Gallus gallus ZNF598 RING-type E3 ubiquitin transferase

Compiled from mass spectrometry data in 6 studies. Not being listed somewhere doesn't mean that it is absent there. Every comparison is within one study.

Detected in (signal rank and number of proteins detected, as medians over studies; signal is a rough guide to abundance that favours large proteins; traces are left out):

- bursa of Fabricius (Gallus gallus with Reticuloendotheliosis virus): rank 1400 of 5600 (1 study)
- DT40 cells: rank 2600 of 5100 (2 studies, 2400 to 2700)
- midbrain: rank 3000 of 5800 (1 study)
- chondrogenic micromass culture: rank 3800 of 5900 (1 study)

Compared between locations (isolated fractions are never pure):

- migrasomes (collagen) vs cell body, in Gallus gallus embryo cells: 1.7-fold lower (n=3)
- migrasomes (trypsin) vs cell body, in Gallus gallus embryo cells: 2-fold lower (n=2)